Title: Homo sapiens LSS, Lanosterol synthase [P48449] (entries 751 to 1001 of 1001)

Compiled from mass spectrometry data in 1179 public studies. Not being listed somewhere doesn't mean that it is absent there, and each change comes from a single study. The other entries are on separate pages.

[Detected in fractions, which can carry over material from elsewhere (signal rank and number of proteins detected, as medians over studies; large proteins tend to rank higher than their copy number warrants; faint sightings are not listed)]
- hippocampus, RIPA buffer extract [#1000 of 4200 (1 study)]
- HEK293T cells, microsomes [#1300 of 6400 (1 study)]
- RPMI 8226 cells, cell surface [#960 of 3400 (1 study)]
- PC-3 cells, extracellular vesicles [#1000 of 3600 (1 study)]
- SH-SY5Y cells, plasma membrane [#1200 of 4600 (1 study)]
- SK-N-BE(2)-C cells, plasma membrane [#1200 of 4900 (1 study)]
- HEK293 cells, soluble fraction [#1200 of 4300 (1 study)]
- Huh7 cells, cytoplasm [#1400 of 5700 (1 study)]
- neuroblastoma xenograft, plasma membrane [#1200 of 4300 (1 study)]
- LNCaP cells, extracellular vesicles [#1100 of 3800 (1 study)]
- NB-EBC1 cells, plasma membrane [#1300 of 5000 (1 study)]
- NBL-S cells, plasma membrane [#1300 of 4800 (1 study)]
- cerebral cortex, microvessels [#1500 of 6100 (1 study)]
- K562 cells, NP-40-soluble fraction [#1600 of 5400 (1 study)]
- NGP cells, plasma membrane [#1600 of 5500 (1 study)]

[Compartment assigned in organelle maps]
- endoplasmic reticulum [U2OS cells, Flp-In 293 cells, MRC-5 cells, fibroblasts, HFFF2 cells, liver, HEK293 cells, SGBS adipocytes, THP-1 cells, iNeurons, CFBE41o- cells, A549 cells]

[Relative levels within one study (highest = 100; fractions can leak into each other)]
- HCC1569 cells 100, MCF7 cells 91, HCC70 cells 82, HCC1954 cells 74, down to LCC2 cells 47
- HCC1419 cells 100, MCF7 cells 86, HCC1143 cells 78, BT-20 cells 63, down to SUM149PT cells 44
- HCC2157 cells 100, SUM185PE cells 76, MDA-MB-468 cells 68, MDA-MB-453 cells 61, down to HCC1937 cells 43
- hepatocytes 100, hepatic stellate cells 24, liver sinusoidal endothelial cells 21, Kupffer cells 8
- induced pluripotent stem cells 100, HT-29 cells 64, RKO cells 35
- SET-2 cells 100, MOLM-13 cells 42, HL-60 cells 40, MV4-11 cells 32, down to EOL-1 cells 7
- SK-MEL-3 cells 100, SH-4 cells 71, RPMI-7951 cells 62, SK-MEL-1 cells 53, down to A375 cells 24
- CCRF-HSB-2 cells 100, Jurkat cells 91, ALL-PO cells 86, COG-LL-356h cells 84, down to 380 cells 29
- foreskin fibroblasts 100, 2102Ep cells 11, embryonic stem cells 4
- PNT2 cells membranes 100, SK-BR-3 cells membranes 58, Caco-2 cells membranes 20
- NUGC cells 100, HFE cells 69, MKN cells 43
- fractions of trophectoderm stem cells: nanovesicles 100, whole 66, extracellular vesicles 36
- Jurkat cells 100, SK-N-AS cells 85, CAL-33 cells 28, HEK293T cells 26
- adipocytes 100, white adipose tissue 59, stromal vascular fraction 32
- Huh7 cells 100, PLC/PRF/5 cells 92, SNU-387 cells 89, Hep3B cells 68, down to HuH-1 cells 35
- MCF7 cells 100, Jurkat cells 94, SK-MEL-147 cells 40, K562 cells 38, down to NCI-H1975 cells 22
- SW1990 cells 100, HPAC cells 94, MIA PaCa-2 cells 84, PANC-1 cells 55, down to Panc 10.05 cells 21
- GAMG cells 100, Jurkat cells 50, HepG2 cells 32, K562 cells 29, down to HEK293 cells 8
- Huh7 cells 100, PLC/PRF/5 cells 92, SNU-387 cells 90, Hep3B cells 68, down to PH5CH-LTm cells 27
- CaOV3 cells 100, KURAMOCHI cells 92, NIH:OVCAR-3 cells 88, SK-OV-3 cells 61, down to ES-2 cells 23
- fractions of neural stem cells: cytosol 100, whole 99, nucleus 47
- NOMO-1 cells 100, MOLM-16 cells 76, K562 cells 45
- MCF10A cells 100, MDA-MB-231 cells 41, BT-549 cells 19
- fractions of HEK293T cells: REEP5-positive ER membrane vesicles 100, microsomes 15, whole 7
- fractions of HEK293T cells: SEC61b-positive ER membrane vesicles 100, microsomes 21, whole 13

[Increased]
- 6 Gy irradiation (48 h) vs untreated, in PBRM1 knockout cells [human 1BR3-hTERT immortalized fibroblasts]: 1.5x (n=2)
- gemcitabine plus JNK-IN-8 vs gemcitabine alone [human A375 melanoma cells]: 1.7x (n=3)
- gefitinib (48 h) vs untreated, both with control siRNA [human A431 epidermoid carcinoma cells]: 1.4x (n=3)
- gefitinib (48 h) vs untreated, both with BCL6 siRNA [human A431 epidermoid carcinoma cells]: 1.5x (n=3)
- adrenocortical tumour vs normal adrenal tissue [adrenal gland tissue from children]: 2.9x (n=32)
- term vs second trimester gestation [extracellular vesicles isolated from human amniotic fluid]: 2.3x (n=6)
- osteogenic induction for 14 days vs growth medium (day 0), mock control cells [human ASC/TERT1 adipose-derived mesenchymal stem cells carrying an empty vector]: 1.6x (n=3)
- EBV infection (2 days) vs uninfected [primary B cells isolated from human peripheral blood and cultured]: 1.5x (n=3)
- EBV infection (4 days) vs uninfected [primary B cells isolated from human peripheral blood and cultured]: 2x (n=3)
- EBV infection (7 days) vs uninfected [primary B cells isolated from human peripheral blood and cultured]: 2.2x (n=3)
- EBV infection (14 days) vs uninfected [primary B cells isolated from human peripheral blood and cultured]: 2.7x (n=3)
- EBV infection (28 days) vs uninfected [primary B cells isolated from human peripheral blood and cultured]: 3x (n=3)
- adipogenic differentiation (14 days) vs undifferentiated [human bone marrow-derived mesenchymal stromal cells expanded in culture]: 2.4x (n=5)
- 20 µM E2 vs untreated [human BT474 breast cancer cells]: 1.5x (n=4)
- differentiated cells vs stem cells [differentiated epithelial cells of human colon organoids grown in vitro vs stem cells of human colon organoids grown in vitro]: 2.2x (n=3)
- 1% O2 vs 20% O2 for 7 days [primary human coronary artery endothelial cells cultured for 7 days]: 3.2x (n=5)
- cortical organoids (IDMA medium) vs undifferentiated iPSCs [10-week cortical organoids differentiated from human induced pluripotent stem cells vs human induced pluripotent stem cells (UCLiOO017-A-1 line)]: 2.4x (n=3)
- cortical organoids (BrainPhys medium) vs undifferentiated iPSCs [10-week cortical organoids differentiated from human induced pluripotent stem cells vs human induced pluripotent stem cells (UCLiOO017-A-1 line)]: 2.1x (n=3)
- Torin plus ATR inhibitor vs Torin alone [cultured human cells (FamC set)]: 1.6x (n=4)
- Torin plus ATR inhibitor vs Torin alone [cultured human cells (FamB set)]: 1.7x (n=4)
- STM METTL3 inhibitor vs DMSO [cultured human cells]: 1.4x (n=4)
- rosiglitazone vs solvent control [adipocytes differentiated in culture from stromal vascular fraction cells of human subcutaneous adipose tissue]: 7x (n=7)
- chloroquine vs untreated [human Hap1 cells]: 1.6x (n=2)
- chloroquine vs untreated, both DDI2 knockout [human Hap1 cells]: 1.7x (n=2)
- CSC-enriched spheroids in serum-free 3D culture vs adherent parental cells in serum-containing medium [human HCT116 colorectal cancer cells]: 11x (n=3)
- TSPAN3 overexpression vs CD63 overexpression [extracellular vesicles from human HEK-293T cells]: 1.7x (n=3)
- 14 days on 2D polystyrene vs day 0 [CD34-positive hematopoietic stem cells from mobilized peripheral blood of healthy donors, expanded in vitro]: 2.3x (n=4)
- 14 days on 3D PDMS scaffolds vs day 0 [CD34-positive hematopoietic stem cells from mobilized peripheral blood of healthy donors, expanded in vitro]: 3.2x (n=4)
- RSL3 vs vehicle (DMSO) [human HT-1080 fibrosarcoma cells]: 1.6x (n=3)
- serum starvation (0.01% FBS, 1 day) vs complete medium [proliferative early-passage human IMR90 lung fibroblasts]: 4x (n=3)
- day 2 vs day 0 of neuronal differentiation [H9 human embryonic stem cells differentiating into induced neurons by NGN2 induction]: 1.5x (n=2)
- ATG12 knockout vs wild type [human H9 embryonic stem cell-derived induced neurons at day 20 of differentiation]: 1.5x (n=4)
- day 14 of neuronal induction vs undifferentiated iPSCs [human iPSC-derived cells carrying doxycycline-inducible NGN2, cultured feeder-free]: 1.5x (n=3)
- TNFα and IL-1β stimulation (14 days) vs unstimulated [small extracellular vesicles from the supernatant of human iPSC-derived astrocytes]: 2.4x (n=5)
- day 17 of differentiation vs day 0 [human induced pluripotent stem cells differentiated into keratinocytes in culture]: 2.2x (n=5)
- day 7 of neuronal differentiation vs undifferentiated iPSCs [human KOLF2.1J iPSCs differentiated into neurons in culture]: 2.4x (n=5)
- day 10 of neuronal differentiation vs undifferentiated iPSCs [human KOLF2.1J iPSCs differentiated into neurons in culture]: 2x (n=5)
- day 14 of neuronal differentiation vs undifferentiated iPSCs [human KOLF2.1J iPSCs differentiated into neurons in culture]: 1.9x (n=5)
- day 21 of neuronal differentiation vs undifferentiated iPSCs [human KOLF2.1J iPSCs differentiated into neurons in culture]: 2.2x (n=5)
- day 28 of neuronal differentiation vs undifferentiated iPSCs [human KOLF2.1J iPSCs differentiated into neurons in culture]: 2.3x (n=5)
- day 5 vs day 0 of doxycycline-induced NGN3 differentiation [human NGN3-inducible iPSC-derived neurons (NGN3m line) differentiated in culture]: 2.3x (n=3)
- day 5 vs day 3 of doxycycline-induced NGN3 differentiation [human NGN3-inducible iPSC-derived neurons (NGN3m line) differentiated in culture]: 2x (n=3)
- day 4 of differentiation vs day 0 iPSCs [human Ff-I01 iPSCs differentiated into hepatocyte-like cells in 2D culture]: 1.4x (n=2)
- day 7 of differentiation vs day 0 iPSCs [human Ff-I01 iPSCs differentiated into hepatocyte-like cells in 2D culture]: 1.4x (n=3)
- day 9 of differentiation vs day 0 iPSCs [human Ff-I01 iPSCs differentiated into hepatocyte-like cells in 2D culture]: 1.8x (n=3)
- day 11 of differentiation vs day 0 iPSCs [human Ff-I01 iPSCs differentiated into hepatocyte-like cells in 2D culture]: 1.8x (n=3); this study has 3 more such comparisons
- CDS2 knockout vs control sgRNA [human K562 leukemia cells]: 1.8x (n=4)
- ATP6V1E1 knockdown vs non-targeting control [lysosomes isolated by Lyso-IP from human K562 CRISPRi cells (total lysosomal extract)]: 3.7x (n=3)
- day 34 vs day 22 of differentiation [kidney organoids differentiated from human induced pluripotent stem cells]: 1.5x (n=3)
- differentiation day 3 (72 h) vs proliferating myoblasts (day -1) [immortalized human KM155C25 skeletal muscle satellite cells]: 1.4x (n=3)
- differentiation day 4 (96 h) vs proliferating myoblasts (day -1) [immortalized human KM155C25 skeletal muscle satellite cells]: 1.8x (n=3)
- hepatocellular carcinoma vs intrahepatic cholangiocarcinoma on normal liver [fresh-frozen tumour tissue from patients with liver or bile duct cancers]: 3.3x (n=6)
- 10 nM R1881 vs ethanol vehicle [human LNCaP cells grown in charcoal-stripped serum medium]: 2.3x (n=3)
- day 15 of differentiation vs day 0, wild type [human LUHMES cells differentiated towards neurons in culture]: 3.8x (n=3)
- M1 macrophages vs monocytes [monocyte-derived myeloid cells from healthy human blood donors vs monocytes from healthy human blood donors]: 4.4x (n=3)
- M2 macrophages vs monocytes [monocyte-derived myeloid cells from healthy human blood donors vs monocytes from healthy human blood donors]: 4.8x (n=3)
- co-culture with neural progenitor cells vs spheroids alone [human MCF-7 breast cancer cells FACS-sorted from 3D spheroids]: 1.9x (n=4)
- STARD7 shRNA knockdown vs control shRNA [human MCF7 breast cancer cells]: 1.8x (n=3)
- long-term estrogen-deprived (LTED) vs parental, both serum-starved and unstimulated [human MCF7 breast cancer cells]: 3.4x (n=3)
- long-term estrogen-deprived (LTED) cells in their own estrogen-free medium vs parental cells in normal medium [human MCF7 breast cancer cells]: 3.1x (n=3)
- long-term estrogen deprivation vs parental regular medium [human MCF7 breast cancer cells]: 3.1x (n=3)
- cisplatin-resistant vs cisplatin-sensitive [human MDA-MB-231 triple-negative breast cancer cells]: 1.6x (n=3)
- palbociclib (7 days) vs DMSO, in serum-containing medium [human MDA-MB-231 breast cancer cells]: 2.4x (n=2)
- palbociclib (7 days) vs DMSO, serum-free medium for the last 24 h [human MDA-MB-231 breast cancer cells]: 1.7x (n=3)
- radioresistant vs parental (radiosensitive) [human MDA-MB-231 triple-negative breast cancer cells]: 1.7x (n=3)
- differentiation time point 10 vs time point 1 [human iPSC-derived patterned motor neurons]: 3.3x (n=2)
- doxycycline-induced CDS2 knockout vs DMSO vehicle [human MP41 uveal melanoma cells expressing Cas9 with a doxycycline-inducible CDS2 sgRNA]: 1.8x (n=3)
- day 10 vs day 1 of differentiation, without IGF1 [primary human myotubes differentiated in culture from skeletal muscle myoblasts in serum-free medium]: 2.6x (n=4)
- day 10 vs day 1 of differentiation, with IGF1 [primary human myotubes differentiated in culture from skeletal muscle myoblasts in serum-free medium]: 2.1x (n=4)
- CDS2 knockout vs control sgRNA [human NCI-H2030 lung cancer cells]: 2.3x (n=4)
- radioresistant OE33R vs parental radiosensitive OE33P [human OE33 oesophageal adenocarcinoma cells]: 1.9x (n=4)
- doxycycline-induced CDS2 knockout vs DMSO vehicle [human OMM2.5 uveal melanoma cells expressing Cas9 with a doxycycline-inducible CDS2 sgRNA]: 2.1x (n=3)
- RMC-7977 (168 h) vs DMSO [human PANC-1 pancreatic cancer cells]: 1.7x (n=3)
- sotorasib plus JWJ-01-306 vs sotorasib alone (3 days) [human pancreatic ductal adenocarcinoma cells]: 1.5x (n=3)
- JWJ-01-306 (5 days) vs DMSO [human pancreatic ductal adenocarcinoma cells]: 2x (n=3)
- sotorasib plus JWJ-01-306 vs sotorasib alone (5 days) [human pancreatic ductal adenocarcinoma cells]: 2x (n=3)
- day 59 duct-like organoids vs day 13 pancreatic progenitors [pancreatic cells differentiated in vitro from human embryonic stem cell line HUES8]: 2.1x (n=3)
- 5 uM brequinar (24 h) vs DMSO [human PaTu-8988T pancreatic cancer cells]: 1.4x (n=3)
- compound T (48 h) vs DMSO [human PC3 cells]: 1.5x (n=3)
- day 8 vs day 0 of neuronal induction, 2D culture [human ReNcell neural stem cells differentiated into neurons]: 1.5x (n=2)
- palbociclib alone (enlarged) vs palbociclib plus Torin1 for 6 days [human RPE1 cells arrested in G1 with palbociclib]: 1.5x (n=3)
- CDS2 knockout vs control sgRNA [human SK-MEL-2 melanoma cells]: 2.4x (n=4)
- FB23-2 (8 µM, 24 h) vs DMSO [patient-derived SU-DIPGXIII diffuse midline glioma cells]: 2.1x (n=3)
- GPX1 shRNA knockdown vs non-targeting control shRNA [human T-5H-FC#1 myxoid liposarcoma model cells transduced with lentiviral shRNA, grown as adherent monolayer cultures]: 1.6x (n=3)
- day 60 vs day 40 [intact dorsal forebrain-enriched telencephalic organoids grown from human H9 embryonic stem cells]: 1.3x (n=3)
- 2% DMSO vs N2B27 medium without DMSO [human naive pluripotent stem cells differentiated in 2D culture toward trophectoderm]: 1.7x
- etoposide-resistant WERI-ETOR vs parental WERI-RB1 [human WERI-RB1 retinoblastoma cells]: 1.6x (n=5)

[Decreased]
- MDM2 knockout vs non-targeting control, both infected with SARS-CoV-2 [human A549 lung adenocarcinoma cells expressing ACE2 and H2B-mRFP, infected with SARS-CoV-2]: quantified only in NTC control (n=4)
- IFN-beta deltaS13 10x vs mock [human A549 lung epithelial cells carrying an ISG15-promoter Renilla reporter (AIR cells)]: 1.5x (n=3)
- 5 µM sodium arsenite (24 h) vs untreated [human BEAS-2B bronchial epithelial cells]: 1.7x (n=9)
- BT-549 triple-negative breast cancer cells vs non-tumorigenic MCF-10A cells [human BT-549 breast cancer cells vs human MCF-10A breast epithelial cells]: 5.2x (n=9)
- ancestral SARS-CoV-2 (7 days) vs UV-inactivated ancestral virus [human Calu-3 lung adenocarcinoma cells]: 1.3x (n=3)
- alpha variant SARS-CoV-2 (7 days) vs not infected [human Calu-3 lung adenocarcinoma cells]: 1.3x (n=3)
- interferon gamma (600 ng/ml, 48 h) vs DMSO vehicle control [colorectal cancer patient-derived organoid cells expanded in culture]: 1.7x (n=3)
- Plasmax vs DMEM culture medium [human CRL-1620 brain cancer cells]: 2.4x (n=3)
- covalent PIN1 inhibitor CL41 vs DMSO [cultured human cells]: 1.3x (n=2)
- Torin vs DMSO [cultured human cells (FamC set)]: 1.6x (n=4)
- Torin vs DMSO [cultured human cells (FamB set)]: 1.4x (n=4)
- 14 days of differentiation (PBS) vs undifferentiated [human neural stem cells differentiated in culture for 14 days vs human neural stem cells in culture]: 1.5x (n=3)
- 30 days of differentiation vs undifferentiated stem cells [human neocortex-derived neuroepithelial stem cell cultures]: 2.8x (n=3)
- 60 days of differentiation vs undifferentiated stem cells [human neocortex-derived neuroepithelial stem cell cultures]: 3x (n=3)
- 90 days of differentiation vs undifferentiated stem cells [human neocortex-derived neuroepithelial stem cell cultures]: 3.4x (n=3)
- 120 days of differentiation vs undifferentiated stem cells [human neocortex-derived neuroepithelial stem cell cultures]: 3.1x (n=2)
- embryoid body differentiation vs undifferentiated stem cells [embryoid bodies differentiated from human HS980 embryonic stem cells vs human HS980 embryonic stem cells]: 1.5x (n=3)
- KRAS G13D vs wild-type KRAS expression [human HEK293 Flp-In T-REx cells with tetracycline-induced KRAS-APEX2 fusion]: 1.5x (n=3)
- doxycycline induction of GFP-TDP-43 wild type vs uninduced [human HEK-293 cells with a doxycycline-inducible GFP-TDP-43 wild type transgene]: 1.6x (n=4)
- GTPBP8 knockout vs wild type [mitochondria isolated from human HEK293 cells]: 2x (n=3)
- hypoxia (1% O2, 1 week) vs normoxia (21% O2) [human HEK293 wild-type cells]: 1.6x (n=3)
- ATPAF1, ATPAF2 and FMC1 triple knockout vs wild type [mitoplasts from human HEK293 cells]: 2x (n=2)
- chronic heat stress 39 °C for 4 days vs 37 °C, Hsp90α knockout [human HEK293T cells]: 1.8x (n=3)
- chronic heat stress 39 °C for 4 days vs 37 °C, Hsp90β knockout [human HEK293T cells]: 1.8x (n=3)
- TSPAN2 overexpression vs CD63 overexpression [extracellular vesicles from human HEK-293T cells]: 2.5x (n=3)
- TIMMDC1 knockout vs wild type [human HEK293T cells]: 1.6x (n=3)
- HNF4A DNA-binding domain deletion vs wild type, at day 9 [hepatic progenitor cells (day 9 of differentiation) derived from human embryonic stem cells]: 2.4x (n=4)
- HNF4A DNA-binding domain deletion vs wild type, at day 16 [immature hepatocytes (day 16 of differentiation) derived from human embryonic stem cells]: 3x (n=4)
- HCMV infection (72 h) vs mock, in wild-type cells [human HFF-1 foreskin fibroblasts]: 1.6x (n=4)
- sodium butyrate (0.5 mM, 5 days) vs undifferentiated [human HL-60 clone 15 cells]: 2.4x (n=4)
- sodium butyrate plus IL-5 (5 days) vs undifferentiated [human HL-60 clone 15 cells]: 2.4x (n=4)
- miR-940 overexpression vs control pre-miR transfection [human HT-1080 fibrosarcoma cells]: 2.6x (n=4)
- PHD2 and GSTP1 double knockout vs control [human HT29 colorectal cancer cells]: 1.7x (n=3)
- 25 µM mitragynine (24 h) vs DMSO vehicle [human HT-29 colorectal adenocarcinoma cells]: 1.8x (n=5)
- 50 µM mitragynine (24 h) vs DMSO vehicle [human HT-29 colorectal adenocarcinoma cells]: 1.7x (n=5)
- DMAG-17 (3 days) vs untreated [proliferative early-passage human IMR90 lung fibroblasts]: 1.6x (n=3)
- day 6 vs day 0 of neuronal differentiation [H9 human embryonic stem cells differentiating into induced neurons by NGN2 induction]: 1.4x (n=2)
- iPSC 201B7 vs parental dermal fibroblasts [human induced pluripotent stem cells 201B7 vs human dermal fibroblasts HDF1388 in culture]: 1.7x (n=3)
- apical-out suspension culture vs Matrigel culture, both in differentiation medium for 6 days [human jejunal enteroids derived from adult stem cells]: 1.8x (n=4)
- chronic BRAF-inhibitor resistant vs parental, both DMSO-treated [human K029A melanoma cells]: 2.1x (n=3)
- MYLIP knockdown vs non-targeting control [lysosomes isolated by Lyso-IP from human K562 CRISPRi cells (total lysosomal extract)]: 1.7x (n=3)
- hepatocellular carcinoma tumor vs adjacent non-tumor tissue [liver tissue from patients with hepatocellular carcinoma]: 2.3x (n=124)
- lymphocyte-rich hepatocellular carcinoma vs adjacent normal tissue [formalin-fixed paraffin-embedded liver tissue from patients with hepatocellular carcinoma]: 1.8x (n=13)
- hepatocellular carcinoma tumor vs adjacent non-tumorous liver [immune cell-depleted cell pellets (tumor, hepatocyte and stromal cells) from liver tissue of patients with hepatocellular carcinoma]: 1.7x (n=29)
- severe alcohol-related hepatitis vs healthy liver [RIPA-soluble protein fraction of human liver tissue]: 3.2x (n=11)
- alcohol-related cirrhosis vs healthy liver [RIPA-soluble protein fraction of human liver tissue]: 2.3x (n=11)
- LNCaP prostate cancer cells vs benign RWPE-1 cells, both in MEM [human LNCaP prostate cancer cells vs human RWPE-1 benign prostate epithelial cells]: 2.7x (n=3)
- lung tumor vs normal tumor-adjacent tissue [lung tissue of non-small cell lung cancer patients]: 1.8x (n=25)
- transformed M1B26 cells vs MCF10A cells [FACS-sorted green-labelled human M1B26 cells (transformed MCF10A derivative) vs FACS-sorted red-labelled human MCF10A breast epithelial cells]: 1.6x (n=5)
- FGF2 (24 h) vs control [human MCF-7 breast cancer cells]: 1.6x (n=3)
- human plasma-like medium vs conventional DMEM, both in 2D culture [human MCF-7 breast cancer cells]: 1.9x (n=4)
- Melbourne Medium vs conventional DMEM, both in 2D culture [human MDA-MB-231 breast cancer cells]: 1.8x (n=4)
- BMH-21 (18 h) vs untreated [human MDA-MB-231 breast cancer cells]: 1.5x (n=5)
- MDA-MB-231 triple-negative breast cancer cells vs non-tumorigenic MCF-10A cells [human MDA-MB-231 breast cancer cells vs human MCF-10A breast epithelial cells]: 2.5x (n=9)
- 100 nM crenolanib vs DMSO control [extracellular vesicles secreted by human MOLM-14 acute myeloid leukemia cells]: 1.6x (n=3)
- 10 nM crenolanib plus 50 nM HPI-1 vs DMSO control [extracellular vesicles secreted by human MOLM-14 acute myeloid leukemia cells]: 1.5x (n=3)
- M2a (M-CSF, then IL-4 and IL-13) vs M1 (GM-CSF, then LPS and IFN-γ) [primary human monocyte-derived macrophages differentiated in vitro from blood CD14+ monocytes]: 3.5x (n=4)
- M2c (M-CSF, then IL-10) vs M1 (GM-CSF, then LPS and IFN-γ) [primary human monocyte-derived macrophages differentiated in vitro from blood CD14+ monocytes]: 2.8x (n=4)
- CAF-induced MDSC vs immature dendritic cells [monocyte-derived myeloid cells from healthy human blood donors]: 1.9x (n=3)
- 3D neurosphere culture vs 2D monolayer culture [iPSC-derived neural stem cells from human donors]: 1.3x (n=5)
- 500 nM brequinar (7 days) vs DMSO [human PaTu-8902 pancreatic cancer cells]: 1.5x (n=3)
- 5 uM brequinar (7 days) vs DMSO [human PaTu-8902 pancreatic cancer cells]: 2.2x (n=3)
- PC3 prostate cancer cells vs benign RWPE-1 cells, both in MEM [human PC3 prostate cancer cells vs human RWPE-1 benign prostate epithelial cells]: 1.9x (n=3)
- periprosthetic joint infection vs non-infectious arthroplasty failure [sonicate fluid from arthroplasty components removed at revision surgery from people]: 1.6x (n=24)
- chronic vs acute stimulation at day 6 [in vitro stimulated primary human T cells]: 2x (n=3)
- chronic vs acute stimulation at day 8 [in vitro stimulated primary human T cells]: 2.1x (n=3)
- temozolomide for 6 days vs untreated [human U251 glioblastoma cells under continuous temozolomide treatment]: 1.8x (n=5)
- temozolomide for 10 days vs untreated [human U251 glioblastoma cells under continuous temozolomide treatment]: 1.8x (n=5)
- temozolomide for 21 days vs untreated [human U251 glioblastoma cells under continuous temozolomide treatment]: 1.8x (n=5)
- CPSF6 knockdown vs non-silencing control, both at 37 °C [human U-2 OS osteosarcoma cells]: 1.8x (n=4)
- CPSF6 knockdown vs non-silencing control, both at 39 °C [human U-2 OS osteosarcoma cells]: 1.6x (n=4)
- 100 mM ethanol for 48 h vs untreated [human VL-17A cells (HepG2 derivative overexpressing alcohol dehydrogenase and CYP2E1)]: 1.6x (n=5)
- MS chronic inactive lesion vs control white matter [laser-microdissected formalin-fixed post-mortem human brain tissue]: quantified only in control white matter (n=3)

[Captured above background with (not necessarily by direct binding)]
- x-alk-IAA probe with UV vs DMSO vehicle [neutravidin pull-downs of clicked probe-labeled proteins from human epithelial cancer cells]: quantified only in x-alk-IAA UV (n=4)
- x-alk-IAA probe with UV vs without UV [neutravidin pull-downs of clicked probe-labeled proteins from human epithelial cancer cells]: 7x (n=4)
- Strep-tagged ubiquitin pull-down vs empty beads [Strep-Tactin pull-downs from human HEK293T whole cell extract]: quantified only in Ub wild type (n=3)
- GPER1-APEX2 proximity labelling vs APEX2-NES control [streptavidin pull-downs of biotinylated proteins from human HEK293T cells transiently expressing APEX2 fusion proteins]: 3.8x (n=3)
- GPER1-APEX2 with estradiol vs APEX2-NES control [streptavidin pull-downs of biotinylated proteins from human HEK293T cells transiently expressing APEX2 fusion proteins]: 2.9x (n=3)
- FICD-FLAG pull-down vs untagged FICD control [anti-FLAG pull-downs from human HEK293T cells co-expressing FICD and PLD3]: quantified only in FICD-FLAG bait (n=3)
- TOMM22-FLAG pull-down vs empty vector pull-down, both after tBu-PhoX crosslinking [anti-FLAG pull-downs from mitochondria of human HEK293T cells]: 2.8x (n=5)
- ER-tag anti-HA IP vs control-tag IP [human HEK293T cells expressing EMC3-mScarlet epitope-tag constructs]: 31x (n=3)
- Flag-UBL3 pull-down vs Flag empty vector [anti-FLAG pull-downs from human MDA-MB-231 cells]: quantified only in Flag-UBL3 (n=3)
- Flag-UBL3 pull-down vs Flag-UBL3 C113/114A mutant pull-down [anti-FLAG pull-downs from human MDA-MB-231 cells]: quantified only in Flag-UBL3 (n=3)
- endocytosed biotinylated capture vs control capture, hypoxia [streptavidin pull-downs from patient-derived glioblastoma culture U3047MG]: 3.5x (n=3)
- surface-biotinylated capture vs control capture, hypoxia [streptavidin pull-downs from patient-derived glioblastoma culture U3017MG]: 19x (n=3)
- anti-SUMO2/3 IP vs control IgG IP, in wild-type cells [immunoprecipitates from human U2OS cells]: 2.2x (n=3)
- anti-SUMO2/3 IP vs control IgG IP, in SENP3 knockout cells [immunoprecipitates from human U2OS cells]: 4.6x (n=3)

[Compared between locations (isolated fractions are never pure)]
- embryonal carcinoma cells vs foreskin fibroblasts [Homo sapiens]: 8.5x lower (n=3)
- late vs early endosomes, infected without amphotericin B [Homo sapiens A549 cells]: 1.5x higher (n=3)
- adipocyte-fraction EVs vs stromal vascular fraction EVs [Homo sapiens extracellular vesicles]: 2.9x higher (n=11)
- primary adipocytes vs stromal vascular fraction [Homo sapiens]: 3.2x higher (n=7)
- blood outgrowth endothelial cells vs umbilical vein endothelial cells, both untreated [Homo sapiens]: 2x higher (n=3)
- density fraction 7 (mitochondria-enriched EVs) vs fraction 4 (endo-lysosomal-enriched EVs) [extracellular vesicles isolated by density gradient from postmortem brain tissue of individuals with Alzheimer's disease]: 1.5x higher (n=8)
- membrane/organelle fraction vs cytosol, resting cells [Homo sapiens CD4+ T cells]: 4.4x higher (n=3)
- isolated cerebral vessels vs bulk cortical tissue [cortical brain tissue of healthy adult humans]: 4.1x higher (n=4)
- exomeres vs extracellular vesicle pellet, 2D culture [conditioned medium of human DiFi colorectal cancer cells]: quantified only in EV pellet 2D (n=3)
- supermeres vs extracellular vesicle pellet, 2D culture [conditioned medium of human DiFi colorectal cancer cells]: quantified only in EV pellet 2D (n=3)
- embryonic stem cells vs foreskin fibroblasts [Homo sapiens]: 24x lower (n=3)
- fibroblastic foci vs IPF alveoli [laser-capture microdissected formalin-fixed lung tissue from humans]: 6.1x lower (n=12)
- foreskin fibroblasts vs H9 embryonic stem cells [Homo sapiens]: 1.3x lower (n=3)
- foreskin fibroblasts vs HS980 embryonic stem cells [Homo sapiens]: 1.6x lower (n=3)
- nuclear vs cytoplasmic fraction, mock-infected [Homo sapiens foreskin fibroblasts]: 8.8x lower (n=3)
- immortalized HCMEC/D3 cells vs primary HBMVEC [Homo sapiens]: 1.9x lower (n=3)
- HCT116 vs HCT15 cells, both with BSA vehicle [Homo sapiens]: 2.8x lower (n=6)
- microsomes vs cell lysate [human HEK293T cells expressing cleavable epitope-tagged REEP5]: 2x higher (n=3)
- microsomes vs cell lysate [human HEK293T cells expressing cleavable epitope-tagged SEC61b]: 1.5x higher (n=3)
- hepatic stellate cells vs hepatocytes [Homo sapiens]: 3.7x lower (n=3)
- HT-29 cells vs iPSCs [Homo sapiens]: 1.5x lower (n=3)
- Huh-7 Lunet hepatoma cells vs HEK293 cells [Homo sapiens]: 5.5x higher (n=4)
- HUVECs vs iPSCs [Homo sapiens]: 1.5x lower (n=3)
- hiPS cells vs HEK293 cells, both carrying inducible KRAB-dCas9 [Homo sapiens]: 4.2x higher (n=3)
- KURAMOCHI vs OVSAHO cells [Homo sapiens]: 3.3x higher (n=6)
- CD44-negative GLAST-negative oligodendrocyte-like cells vs CD44-positive GLAST-positive astrocyte-like cells [sorted cells of the IDH1-mutant astrocytoma-derived line LGG275 after growth factor withdrawal]: 1.5x lower (n=3)
- liver sinusoidal endothelial cells vs hepatocytes [Homo sapiens]: 4.6x lower (n=3)
- MCF-7 vs HEK293 cells [Homo sapiens]: 4.2x higher (n=3)
- nucleus vs whole cell input [human neural stem cells]: 2x lower (n=4)
- nucleus vs cytosol [human neural stem cells]: 2x lower (n=4)
- RKO cells vs iPSCs [Homo sapiens]: 2.8x lower (n=3)
- type II vs type I fibers, before training [Homo sapiens skeletal muscle]: 2x lower (n=12)
- type II vs type I fibers, before training [Homo sapiens skeletal muscle]: 1.9x lower (n=12)
- extracellular vesicles vs whole cell lysate [Homo sapiens trophectoderm stem cells]: 1.7x lower (n=6)
- visceral vs subcutaneous adipose tissue [Homo sapiens]: 1.8x lower (n=32)
- whole adipose tissue vs stromal vascular fraction [Homo sapiens]: 1.9x higher (n=7)